## TGGT1_269180 (MIF4G domain-containing protein), Toxoplasma gondii

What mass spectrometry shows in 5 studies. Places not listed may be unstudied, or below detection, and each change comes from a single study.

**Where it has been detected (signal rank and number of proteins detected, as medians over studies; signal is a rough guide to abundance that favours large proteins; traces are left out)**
• tachyzoites: #230 of 4400 (3 studies, 55 to 410)
• cultured cells: #310 of 2600 (1 study)

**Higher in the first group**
• Toxoplasma gondii infection vs uninfected, in cultured human cells: quantified only in infected (n=6)

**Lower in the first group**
• iron depletion (deferoxamine) vs control, in Toxoplasma gondii GT1 tachyzoites purified from infected human foreskin fibroblast cultures: 1.8x (n=3)